**Homo sapiens S1PR1 – Sphingosine 1-phosphate receptor 1**

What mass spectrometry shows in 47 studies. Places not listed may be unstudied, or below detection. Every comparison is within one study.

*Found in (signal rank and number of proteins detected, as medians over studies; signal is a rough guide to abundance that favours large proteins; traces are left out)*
substantia nigra — rank 1800 of 5000 (2 studies, 1400 to 2200)
lung endothelial cells — rank 2300 of 8500 (1 study)
brain endothelial cells — rank 2500 of 8500 (1 study)
kidney endothelial cells — rank 2500 of 8500 (1 study)
aortic endothelial cells — rank 2600 of 8600 (1 study)
iPSC-derived cardiomyocytes — rank 2300 of 6300 (2 studies, 840 to 3700)
cardiac endothelial cells — rank 2700 of 8400 (1 study)
endothelial colony forming cells — rank 2700 of 8300 (1 study)
liver endothelial cells — rank 2800 of 8400 (1 study)
iPSC-derived endothelial cells — rank 2500 of 6700 (1 study)
dentate gyrus — rank 2100 of 4900 (1 study)
cerebral cortex — rank 2500 of 6200 (2 studies, 1900 to 3100)
lung microvascular endothelial cells — rank 2200 of 4600 (1 study)
blood outgrowth endothelial cells — rank 3100 of 8300 (1 study)
cerebellum — rank 2000 of 3400 (2 studies, 1700 to 2400)
brainstem — rank 2200 of 4000 (1 study)
BT40 cells — rank 2600 of 4600 (1 study)
temporal cortex — rank 2700 of 4800 (2 studies, 2600 to 2700)
HUVEC — rank 3100 of 6500 (3 studies, 1400 to 3200)
DKFZ-BT40 cells — rank 2900 of 5600 (1 study)
umbilical vein endothelial cells — rank 3100 of 5900 (3 studies, 2300 to 3500)
liver sinusoidal endothelial cells — rank 3500 of 6800 (1 study)
endothelial cells — rank 2800 of 4300 (1 study)
coronary artery endothelial cells — rank 3000 of 4800 (1 study)
heart — rank 2800 of 4200 (1 study)
EA.hy926 cells — rank 3900 of 7900 (2 studies, 3800 to 3900)
brain microvascular endothelial cells — rank 4000 of 6500 (2 studies, 3300 to 4700)
myocardium — rank 3900 of 6000 (1 study)
white matter — rank 4500 of 6900 (1 study)
breast — rank 4700 of 7300 (1 study)
placenta barrier model — rank 4700 of 7000 (1 study)

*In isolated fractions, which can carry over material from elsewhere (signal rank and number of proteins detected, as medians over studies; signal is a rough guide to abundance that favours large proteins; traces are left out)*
OVCAR-8 cells, cell surface — rank 170 of 1300 (1 study)
cerebral cortex, microvessels — rank 1600 of 6100 (1 study)

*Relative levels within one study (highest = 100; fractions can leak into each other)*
HUVEC 100, iPSC-derived endothelial cells 37
stromal vascular fraction 100, white adipose tissue 25

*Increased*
primary human coronary artery endothelial cells cultured for 7 days | 1% O2 vs 20% O2 for 7 days | 1.7-fold (n=5)
human HT-1080 cells | NCGC-6782 (1 µM, 24 h) vs DMSO | 24-fold (n=4)
human iPSC-derived endothelial cells vs human induced pluripotent stem cells | iPSC-derived endothelial cells (day 21) vs undifferentiated iPSCs | quantified only in iEC (n=3)
human ReNcell neural stem cells differentiated into neurons | day 3 vs day 0 of neuronal induction, 2D culture | 6.5-fold (n=2)
human ReNcell neural stem cells differentiated into neurons | day 8 vs day 0 of neuronal induction, 2D culture | 9.9-fold (n=2)
human ReNcell neural stem cells differentiated into neurons | day 18 vs day 0 of neuronal induction, 2D culture | 3.8-fold (n=2)
human ReNcell neural stem cells differentiated into neurons | day 3 vs day 0 of neuronal induction, 3D culture | 6.6-fold (n=2); this study has 2 more such comparisons
primary human retinal endothelial cells | miR-143 mimic vs scrambled control miRNA | 4.6-fold (n=4)
primary human umbilical vein endothelial cells (HUVEC) | 1 mM glyoxal (48 h) vs untreated | 2-fold (n=4)

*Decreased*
human HEK293 wild-type cells | hypoxia (1% O2, 1 week) vs normoxia (21% O2) | quantified only in Normoxia (n=3)
human IMR90 lung fibroblasts | replicative senescent vs proliferative cells | 1.8-fold (n=4)
human IMR90 lung fibroblasts | replicative senescence vs proliferative cells | 1.7-fold (n=4)
human IMR90 lung fibroblasts | replicative senescence vs proliferative | 1.9-fold (n=4)
human IMR90 lung fibroblasts | replicative senescence vs proliferative, both treated with 8 uM Bortezomib for 4 h | 2-fold (n=4)
human iPSC-derived macrophages (KOLF2 line) differentiated in culture | LPS (24 h) vs unstimulated | 1.8-fold (n=3)
human SK-HEP-1 hepatocellular carcinoma cells | 3D culture vs 2D culture | 1.6-fold (n=4)

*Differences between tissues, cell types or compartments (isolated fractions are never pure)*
Homo sapiens | primary adipocytes vs stromal vascular fraction | 6-fold lower (n=7)
extracellular vesicles isolated by density gradient from postmortem brain tissue of individuals with Alzheimer's disease | density fraction 4 (endo-lysosomal-enriched EVs) vs fraction 1 (plasma membrane-enriched EVs) | 2.3-fold higher (n=8)
extracellular vesicles isolated by density gradient from postmortem brain tissue of individuals with Alzheimer's disease | density fraction 8 vs fraction 1 | 8-fold higher (n=5)
Homo sapiens cerebrospinal fluid | extracellular vesicles vs input CSF | quantified only in input CSF (n=2, technical repeats)
Homo sapiens | HUVECs vs iPSCs | quantified only in HUVEC (n=3)
Homo sapiens cell surface | RS4;11 B-ALL cells vs EBV B lymphoblastoid cells | quantified only in EBV B cells (n=3)
Homo sapiens | whole adipose tissue vs stromal vascular fraction | 3.6-fold lower (n=7)

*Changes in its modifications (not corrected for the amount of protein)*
K341 ubiquitylation (GlyGly on lysine) (P21453): left atrial appendage tissue of patients undergoing cardiac valve surgery | atrial fibrillation vs sinus rhythm | 2-fold higher (n=3)